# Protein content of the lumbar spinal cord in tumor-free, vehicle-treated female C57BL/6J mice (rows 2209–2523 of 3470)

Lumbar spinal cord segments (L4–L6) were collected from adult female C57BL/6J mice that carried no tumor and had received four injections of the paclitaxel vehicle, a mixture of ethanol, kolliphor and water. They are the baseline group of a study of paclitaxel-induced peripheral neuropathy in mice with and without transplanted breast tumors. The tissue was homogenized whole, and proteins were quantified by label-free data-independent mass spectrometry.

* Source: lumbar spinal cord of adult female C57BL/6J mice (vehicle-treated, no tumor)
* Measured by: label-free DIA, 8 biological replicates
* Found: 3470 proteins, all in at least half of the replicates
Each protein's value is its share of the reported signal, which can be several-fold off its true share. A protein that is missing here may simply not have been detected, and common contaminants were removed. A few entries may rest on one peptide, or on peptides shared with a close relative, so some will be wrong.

1-phosphatidylinositol 4,5-bisphosphate phosphodiesterase gamma-1 (Plcg1): 26 ppm; Regulator of chromosome condensation (Rcc1): 26 ppm; Eukaryotic initiation factor 4A-III (Eif4a3): 26 ppm; Phosphopentomutase (Pgm2): 26 ppm; Cytochrome c oxidase assembly factor 6 homolog (Coa6): 26 ppm; 1-phosphatidylinositol 4,5-bisphosphate phosphodiesterase delta-1 (Plcd1): 26 ppm; Arf-GAP with dual PH domain-containing protein 2 (Adap2): 26 ppm; WD repeat-containing protein 54 (Wdr54): 26 ppm; Interleukin-2 receptor subunit beta (Il2rb): 26 ppm; Oxysterol-binding protein-related protein 2 (Osbpl2): 26 ppm; Endoplasmic reticulum junction formation protein lunapark (Lnpk): 26 ppm.
COMM domain-containing protein 4 (Commd4): 26 ppm; Structural maintenance of chromosomes protein 1A (Smc1a): 26 ppm, detected in 7 of 8; Endonuclease G, mitochondrial (Endog): 26 ppm; Ubiquitin-associated protein 2-like (Ubap2l): 26 ppm; Ragulator complex protein LAMTOR2 (Lamtor2): 26 ppm; Protein FAM98A (Fam98a): 26 ppm; Ras GTPase-activating protein-binding protein 1 (G3bp1): 26 ppm; Tyrosine-protein phosphatase non-receptor type 9 (Ptpn9): 26 ppm; Flotillin-2 (Flot2): 26 ppm; NADPH-dependent 3-demethoxyubiquinone 3-hydroxylase, mitochondrial (Coq7): 26 ppm, detected in 7 of 8; Mitochondrial fission regulator 1-like (Mtfr1l): 26 ppm.
GSK3B-interacting protein (Gskip): 26 ppm; Splicing factor 3A subunit 3 (Sf3a3): 26 ppm; Sodium/calcium exchanger 1 (Slc8a1): 26 ppm; Non-lysosomal glucosylceramidase (Gba2): 26 ppm; Coronin-7 (Coro7): 26 ppm; Mitochondrial-processing peptidase subunit alpha (Pmpca): 26 ppm; Ras-related protein M-Ras (Mras): 26 ppm; [F-actin]-monooxygenase MICAL3 (Mical3): 26 ppm; Sec1 family domain-containing protein 1 (Scfd1): 26 ppm; TBC1 domain family member 9B (Tbc1d9b): 26 ppm; Solute carrier family 12 member 6 (Slc12a6): 26 ppm.
Tyrosine-protein phosphatase non-receptor type 23 (Ptpn23): 26 ppm; Coatomer subunit gamma-1 (Copg1): 26 ppm; Dystrophin (Dmd): 26 ppm; Ubiquitin carboxyl-terminal hydrolase 46 (Usp46): 25 ppm; Neurolysin, mitochondrial (Nln): 25 ppm; SWI/SNF complex subunit SMARCC2 (Smarcc2): 25 ppm; Vacuolar protein sorting-associated protein 16 homolog (Vps16): 25 ppm; Fatty acid CoA ligase Acsl3 (Acsl3): 25 ppm; Sideroflexin-5 (Sfxn5): 25 ppm, detected in 7 of 8; GRB2-associated-binding protein 1 (Gab1): 25 ppm; Voltage-dependent calcium channel subunit alpha-2/delta-1 (Cacna2d1): 25 ppm.
SEC23-interacting protein (Sec23ip): 25 ppm; Neuronal growth regulator 1 (Negr1): 25 ppm; Phagosome assembly factor 1 (Phaf1): 25 ppm; Protein FAM98B (Fam98b): 25 ppm; Male-enhanced antigen 1 (Mea1): 25 ppm; Basement membrane-specific heparan sulfate proteoglycan core protein (Hspg2): 25 ppm; Ketimine reductase mu-crystallin (Crym): 25 ppm; mRNA cap guanine-N(7) methyltransferase (Rnmt): 25 ppm; Spliceosome associated factor 3, U4/U6 recycling protein (Sart3): 25 ppm; Procathepsin L (Ctsl): 25 ppm; G kinase-anchoring protein 1 (Gkap1): 25 ppm.
Protein FAM114A2 (Fam114a2): 25 ppm; Trafficking protein particle complex subunit 2-like protein (Trappc2l): 25 ppm; Ubiquitin carboxyl-terminal hydrolase 4 (Usp4): 25 ppm; FACT complex subunit SSRP1 (Ssrp1): 25 ppm; RELT-like protein 2 (Rell2): 25 ppm, detected in 7 of 8; Eukaryotic translation initiation factor 5A-2 (Eif5a2): 25 ppm; Heterogeneous nuclear ribonucleoprotein F (Hnrnpf): 25 ppm; [Pyruvate dehydrogenase [acetyl-transferring]]-phosphatase 1, mitochondrial (Pdp1): 25 ppm; SUMO-conjugating enzyme UBC9 (Ube2i): 25 ppm; Histone H2A type 2-B (H2ac21): 25 ppm; Serine/threonine-protein phosphatase 6 catalytic subunit (Ppp6c): 25 ppm.
Nuclear ubiquitous casein and cyclin-dependent kinase substrate 1 (Nucks1): 25 ppm; Ethanolaminephosphotransferase 1 (Selenoi): 25 ppm; BTB/POZ domain-containing protein 17 (Btbd17): 25 ppm; G protein-regulated inducer of neurite outgrowth 1 (Gprin1): 25 ppm; Arf-GAP with SH3 domain, ANK repeat and PH domain-containing protein 2 (Asap2): 25 ppm; Protein OSCP1 (Oscp1): 25 ppm; Actin-binding protein WASF3 (Wasf3): 25 ppm; Phosphatidylinositol-3,5-bisphosphate 3-phosphatase MTMR2 (Mtmr2): 25 ppm; Zinc finger C2HC domain-containing protein 1A (Zc2hc1a): 25 ppm; Sorting nexin-30 (Snx30): 25 ppm; GDP-mannose 4,6 dehydratase (Gmds): 25 ppm.
THUMP domain-containing protein 1 (Thumpd1): 25 ppm; Brefeldin A-inhibited guanine nucleotide-exchange protein 2 (Arfgef2): 25 ppm; UDP-N-acetylhexosamine pyrophosphorylase-like protein 1 (Uap1l1): 25 ppm; Epimerase family protein SDR39U1 (Sdr39u1): 25 ppm; ERO1-like protein alpha (Ero1a): 25 ppm; THO complex subunit 4 (Alyref): 25 ppm; Ribosomal protein S6 kinase alpha-5 (Rps6ka5): 25 ppm; Complement factor H (Cfh): 25 ppm; Ubiquitin carboxyl-terminal hydrolase 10 (Usp10): 25 ppm; NADH dehydrogenase [ubiquinone] 1 alpha subcomplex assembly factor 3 (Ndufaf3): 25 ppm; Large ribosomal subunit protein eL32 (Rpl32): 25 ppm.
Enoyl-CoA delta isomerase 2 (Eci2): 25 ppm; Phosphofurin acidic cluster sorting protein 2 (Pacs2): 25 ppm; Huntingtin-interacting protein 1-related protein (Hip1r): 25 ppm; Protein phosphatase 1 regulatory subunit 12A (Ppp1r12a): 24 ppm; Slit homolog 2 protein (Slit2): 24 ppm, detected in 7 of 8; Ribosyldihydronicotinamide dehydrogenase [quinone] (Nqo2): 24 ppm; Tricarboxylate transport protein, mitochondrial (Slc25a1): 24 ppm; Formin-like protein 2 (Fmnl2): 24 ppm; Transcription factor A, mitochondrial (Tfam): 24 ppm; 3-ketodihydrosphingosine reductase (Kdsr): 24 ppm; Palmdelphin (Palmd): 24 ppm.
Bcl-2-associated transcription factor 1 (Bclaf1): 24 ppm; Leucine-rich repeat LGI family member 2 (Lgi2): 24 ppm; Elongator complex protein 1 (Elp1): 24 ppm; Calumenin (Calu): 24 ppm; Tyrosine-protein phosphatase non-receptor type substrate 1 (Sirpa): 24 ppm; Protein RER1 (Rer1): 24 ppm; Diphosphomevalonate decarboxylase (Mvd): 24 ppm; DnaJ homolog subfamily B member 1 (Dnajb1): 24 ppm; Coatomer subunit zeta-1 (Copz1): 24 ppm; Sortilin (Sort1): 24 ppm; Gasdermin-E (Gsdme): 24 ppm.
Outer dynein arm-docking complex subunit 2 (Odad2): 24 ppm; Cdc42 effector protein 4 (Cdc42ep4): 24 ppm; AP-3 complex subunit sigma-1 (Ap3s1): 24 ppm; Mitochondrial import receptor subunit TOM34 (Tomm34): 24 ppm; Cytochrome P450 2D11 (Cyp2d11): 24 ppm; Protein adenylyltransferase SelO, mitochondrial (Selenoo): 24 ppm; Glycogen [starch] synthase, muscle (Gys1): 24 ppm; Rab GTPase-activating protein 1 (Rabgap1): 24 ppm; Transportin-3 (Tnpo3): 24 ppm; F-box-like/WD repeat-containing protein TBL1X (Tbl1x): 24 ppm; PDZ and LIM domain protein 1 (Pdlim1): 24 ppm.
Dystroglycan 1 (Dag1): 24 ppm, detected in 7 of 8; Eukaryotic translation initiation factor 4 gamma 3 (Eif4g3): 24 ppm; Prohibitin 1 (Phb1): 24 ppm; CTP synthase 2 (Ctps2): 24 ppm, detected in 7 of 8; Testis development-related protein (Tdrp): 24 ppm; Threonine synthase-like 1 (Thnsl1): 24 ppm; Methylosome protein WDR77 (Wdr77): 24 ppm; ADP-ribosylation factor-like protein 1 (Arl1): 24 ppm; rRNA 2'-O-methyltransferase fibrillarin (Fbl): 24 ppm; Ribosome maturation protein SBDS (Sbds): 24 ppm; Amidophosphoribosyltransferase (Ppat): 24 ppm.
Complement factor B (Cfb): 24 ppm; Hyccin 2 (Hycc2): 24 ppm; N-acetylneuraminate-9-phosphate synthase (Nans): 24 ppm; Splicing factor 3A subunit 1 (Sf3a1): 24 ppm; Double-strand-break repair protein rad21 homolog (Rad21): 24 ppm; Calcium/calmodulin-dependent protein kinase kinase 1 (Camkk1): 23 ppm; Nuclear factor 1 A-type (Nfia): 23 ppm; Cytochrome c oxidase subunit 2 (Mtco2): 23 ppm, detected in 6 of 8; Ciliary neurotrophic factor (Cntf): 23 ppm; Leucine-rich repeat-containing protein 57 (Lrrc57): 23 ppm; Charged multivesicular body protein 3 (Chmp3): 23 ppm, detected in 7 of 8.
6-phosphofructo-2-kinase/fructose-2,6-bisphosphatase 2 (Pfkfb2): 23 ppm; Synaptosomal-associated protein 23 (Snap23): 23 ppm; UBX domain-containing protein 7 (Ubxn7): 23 ppm; Apoptosis inhibitor 5 (Api5): 23 ppm; Microsomal glutathione S-transferase 1 (Mgst1): 23 ppm; Ubiquitin carboxyl-terminal hydrolase MINDY-3 (Mindy3): 23 ppm, detected in 7 of 8; Guanine nucleotide-binding protein G(i) subunit alpha-3 (Gnai3): 23 ppm; Dynactin subunit 5 (Dctn5): 23 ppm; Elongin-C (Eloc): 23 ppm, detected in 7 of 8; Synaptosomal-associated protein 29 (Snap29): 23 ppm; Serine/threonine-protein phosphatase 2A 55 kDa regulatory subunit B delta isoform (Ppp2r2d): 23 ppm.
Protein S100-A9 (S100a9): 23 ppm; Rab11 family-interacting protein 5 (Rab11fip5): 23 ppm; Tensin-3 (Tns3): 23 ppm, detected in 6 of 8; Rho guanine nucleotide exchange factor 9 (Arhgef9): 23 ppm; Adenine phosphoribosyltransferase (Aprt): 23 ppm; Carbonic anhydrase 14 (Ca14): 23 ppm; Actin-binding LIM protein 1 (Ablim1): 23 ppm; SPARC (Sparc): 23 ppm; Protein argonaute-2 (Ago2): 23 ppm; Ubiquitin-associated and SH3 domain-containing protein B (Ubash3b): 23 ppm; Lysophosphatidylserine lipase ABHD12 (Abhd12): 23 ppm.
Thioredoxin reductase 2, mitochondrial (Txnrd2): 23 ppm; Importin subunit alpha-5 (Kpna1): 23 ppm; Sequestosome-1 (Sqstm1): 23 ppm; Alpha-mannosidase 2C1 (Man2c1): 23 ppm; Threonine--tRNA ligase 2, cytoplasmic (Tars3): 23 ppm; Rho guanine nucleotide exchange factor 7 (Arhgef7): 23 ppm; Presequence protease, mitochondrial (Pitrm1): 23 ppm; COMM domain-containing protein 3 (Commd3): 23 ppm; Heme-binding protein 1 (Hebp1): 23 ppm; Laminin subunit beta-1 (Lamb1): 23 ppm, detected in 6 of 8; RNA-binding protein 3 (Rbm3): 23 ppm.
Vesicle-associated membrane protein 3 (Vamp3): 23 ppm; RAB7A-interacting MON1-CCZ1 complex subunit 1 (Rimoc1): 23 ppm; Heterogeneous nuclear ribonucleoprotein D-like (Hnrnpdl): 23 ppm; Ubiquitin carboxyl-terminal hydrolase MINDY-1 (Mindy1): 23 ppm; GTP-binding protein Rit2 (Rit2): 23 ppm; Protein 4.1 (Epb41): 23 ppm; Cytosolic 5'-nucleotidase 3A (Nt5c3a): 23 ppm; Ubiquitin carboxyl-terminal hydrolase 8 (Usp8): 23 ppm; Myosin-14 (Myh14): 23 ppm; Actin-binding protein WASF1 (Wasf1): 23 ppm; Retinal dehydrogenase 2 (Aldh1a2): 23 ppm.
Regulating synaptic membrane exocytosis protein 3 (Rims3): 23 ppm; Cellular retinoic acid-binding protein 1 (Crabp1): 23 ppm; Cleavage and polyadenylation specificity factor subunit 6 (Cpsf6): 22 ppm, detected in 7 of 8; Importin-9 (Ipo9): 22 ppm; Serine/threonine-protein phosphatase 6 regulatory subunit 2 (Ppp6r2): 22 ppm; Gamma-tubulin complex component 5 (Tubgcp5): 22 ppm, detected in 6 of 8; Ragulator complex protein LAMTOR1 (Lamtor1): 22 ppm; Emerin (Emd): 22 ppm, detected in 7 of 8; BolA-like protein 1 (Bola1): 22 ppm; Protein disulfide isomerase Creld1 (Creld1): 22 ppm; Dual specificity protein phosphatase 15 (Dusp15): 22 ppm.
N-terminal kinase-like protein (Scyl1): 22 ppm; COMM domain-containing protein 2 (Commd2): 22 ppm; Misshapen-like kinase 1 (Mink1): 22 ppm; Lysophosphatidic acid phosphatase type 6 (Acp6): 22 ppm; Lysosomal protective protein (Ctsa): 22 ppm; Haloacid dehalogenase-like hydrolase domain-containing protein 3 (Hdhd3): 22 ppm; Dolichyl-diphosphooligosaccharide--protein glycosyltransferase subunit 1 (Rpn1): 22 ppm; Syntenin-1 (Sdcbp): 22 ppm; Sodium/hydrogen exchanger 1 (Slc9a1): 22 ppm; D-glutamate cyclase, mitochondrial (Dglucy): 22 ppm; Arginyl-tRNA--protein transferase 1 (Ate1): 22 ppm.
Major prion protein (Prnp): 22 ppm, detected in 7 of 8; LysM and putative peptidoglycan-binding domain-containing protein 2 (Lysmd2): 22 ppm; Translocon-associated protein subunit delta (Ssr4): 22 ppm, detected in 6 of 8; Contactin-associated protein 1 (Cntnap1): 22 ppm; Tetratricopeptide repeat protein 9C (Ttc9c): 22 ppm, detected in 6 of 8; Golgi resident protein GCP60 (Acbd3): 22 ppm; Choline transporter-like protein 1 (Slc44a1): 22 ppm; PRKCA-binding protein (Pick1): 22 ppm; SLIT-ROBO Rho GTPase-activating protein 3 (Srgap3): 22 ppm; Isoamyl acetate-hydrolyzing esterase 1 homolog (Iah1): 22 ppm; Catenin alpha-2 (Ctnna2): 22 ppm.
Clustered mitochondria protein homolog (Cluh): 22 ppm; Delta-1-pyrroline-5-carboxylate synthase (Aldh18a1): 22 ppm; Neurexin-3 (Nrxn3): 22 ppm; UPF0598 protein C8orf82 homolog (Q8VE95): 22 ppm; Bcl-2-like protein 1 (Bcl2l1): 22 ppm, detected in 7 of 8; Serine/threonine-protein kinase STK11 (Stk11): 22 ppm, detected in 7 of 8; Mitotic checkpoint protein BUB3 (Bub3): 22 ppm; NK-tumor recognition protein (Nktr): 22 ppm; Serum paraoxonase/arylesterase 1 (Pon1): 22 ppm; Rab GTPase-binding effector protein 2 (Rabep2): 22 ppm; Ubiquilin-4 (Ubqln4): 22 ppm.
Secernin-2 (Scrn2): 22 ppm; 1-acyl-sn-glycerol-3-phosphate acyltransferase alpha (Agpat1): 22 ppm; Deoxyhypusine synthase (Dhps): 22 ppm, detected in 7 of 8; eIF5-mimic protein 2 (Bzw1): 22 ppm; AP-1 complex subunit sigma-2 (Ap1s2): 21 ppm; Membrane-bound acylglycerophosphatidylinositol O-acyltransferase MBOAT7 (Mboat7): 21 ppm; Rab proteins geranylgeranyltransferase component A 1 (Chm): 21 ppm; Mitochondrial import receptor subunit TOM22 homolog (Tomm22): 21 ppm; Lysosome-associated membrane glycoprotein 2 (Lamp2): 21 ppm; Poly(rC)-binding protein 4 (Pcbp4): 21 ppm; Ceramide-1-phosphate transfer protein (Cptp): 21 ppm.
Synaptotagmin-12 (Syt12): 21 ppm; SH3 and cysteine-rich domain-containing protein 2 (Stac2): 21 ppm; FACT complex subunit SPT16 (Supt16h): 21 ppm; Mitochondrial import inner membrane translocase subunit TIM44 (Timm44): 21 ppm; RNA-binding protein Raly (Raly): 21 ppm; Histamine N-methyltransferase (Hnmt): 21 ppm; Uracil phosphoribosyltransferase homolog (Uprt): 21 ppm; Atlastin-2 (Atl2): 21 ppm; Dual specificity calcium/calmodulin-dependent 3',5'-cyclic nucleotide phosphodiesterase 1C (Pde1c): 21 ppm; Kelch-like protein 22 (Klhl22): 21 ppm; Exocyst complex component 2 (Exoc2): 21 ppm.
VPS35 endosomal protein-sorting factor-like (Vps35l): 21 ppm; Protein phosphatase PTC7 homolog (Pptc7): 21 ppm; Potassium/sodium hyperpolarization-activated cyclic nucleotide-gated channel 2 (Hcn2): 21 ppm; Protein MTSS 2 (Mtss2): 21 ppm; Cytosolic 5'-nucleotidase 1A (Nt5c1a): 21 ppm; Oxysterol-binding protein-related protein 6 (Osbpl6): 21 ppm; Protein VAC14 homolog (Vac14): 21 ppm; WD repeat and FYVE domain-containing protein 3 (Wdfy3): 21 ppm; Molybdopterin synthase sulfur carrier subunit (Mocs2): 21 ppm; Transcription elongation regulator 1 (Tcerg1): 21 ppm, detected in 5 of 8; Dolichyl-diphosphooligosaccharide--protein glycosyltransferase subunit DAD1 (Dad1): 21 ppm, detected in 5 of 8.
Intermembrane lipid transfer protein VPS13A (Vps13a): 21 ppm; Kv channel-interacting protein 4 (Kcnip4): 21 ppm; Protein FAM91A1 (Fam91a1): 21 ppm; Phenylalanine-4-hydroxylase (Pah): 21 ppm; Spliceosome-associated protein CWC15 homolog (Cwc15): 21 ppm, detected in 7 of 8; Voltage-dependent calcium channel subunit alpha-2/delta-2 (Cacna2d2): 21 ppm, detected in 7 of 8; Integrin-linked kinase-associated serine/threonine phosphatase 2C (Ilkap): 21 ppm; Leucine-rich repeat-containing protein 59 (Lrrc59): 21 ppm; Plasma membrane calcium-transporting ATPase 4 (Atp2b4): 21 ppm; C-Maf-inducing protein (Cmip): 21 ppm, detected in 6 of 8; Serine/threonine-protein phosphatase 6 regulatory subunit 3 (Ppp6r3): 21 ppm.
Serine/threonine-protein phosphatase 4 regulatory subunit 4 (Ppp4r4): 21 ppm; NAC-alpha domain-containing protein 1 (Nacad): 20 ppm; PITH domain-containing protein 1 (Pithd1): 20 ppm; Opioid growth factor receptor (Ogfr): 20 ppm, detected in 7 of 8; Cold shock domain-containing protein C2 (Csdc2): 20 ppm; U6 snRNA-associated Sm-like protein LSm1 (Lsm1): 20 ppm; Histone H1.1 (H1-1): 20 ppm; Chondroitin sulfate proteoglycan 5 (Cspg5): 20 ppm, detected in 6 of 8; BAG family molecular chaperone regulator 5 (Bag5): 20 ppm; Lymphocyte antigen 6H (Ly6h): 20 ppm; Rab GTPase-binding effector protein 1 (Rabep1): 20 ppm.
Arsenite methyltransferase (As3mt): 20 ppm; E3 ubiquitin-protein ligase Trim36 (Trim36): 20 ppm; Potassium voltage-gated channel subfamily A member 1 (Kcna1): 20 ppm; Huntingtin (Htt): 20 ppm; Syntaphilin (Snph): 20 ppm; Mitochondrial 2-oxoglutarate/malate carrier protein (Slc25a11): 20 ppm; Serrate RNA effector molecule homolog (Srrt): 20 ppm; CCA tRNA nucleotidyltransferase 1, mitochondrial (Trnt1): 20 ppm; H/ACA ribonucleoprotein complex subunit 1 (Gar1): 20 ppm; Phosphatidate cytidylyltransferase 2 (Cds2): 20 ppm; Stathmin-3 (Stmn3): 20 ppm.
Dipeptidyl peptidase 8 (Dpp8): 20 ppm, detected in 7 of 8; Ubiquitin-conjugating enzyme E2 H (Ube2h): 20 ppm; Alpha-ketoglutarate dehydrogenase component 4 (Kgd4): 20 ppm; Proteasome activator complex subunit 3 (Psme3): 20 ppm; Synaptic vesicle glycoprotein 2B (Sv2b): 20 ppm; Complement C1q subcomponent subunit C (C1qc): 20 ppm; Ribosome-binding protein 1 (Rrbp1): 20 ppm; Exocyst complex component 3 (Exoc3): 20 ppm; Nischarin (Nisch): 20 ppm; Transthyretin (Ttr): 20 ppm, detected in 7 of 8; Ferredoxin-2, mitochondrial (Fdx2): 20 ppm.
Ubiquitin-associated domain-containing protein 1 (Ubac1): 20 ppm; Endophilin-A2 (Sh3gl1): 20 ppm; Raftlin-2 (Rftn2): 20 ppm; Glutathione S-transferase theta-3 (Gstt3): 20 ppm; Ribosomal protein S6 kinase alpha-1 (Rps6ka1): 20 ppm; Urea transporter 1 (Slc14a1): 20 ppm; U5 small nuclear ribonucleoprotein 200 kDa helicase (Snrnp200): 20 ppm.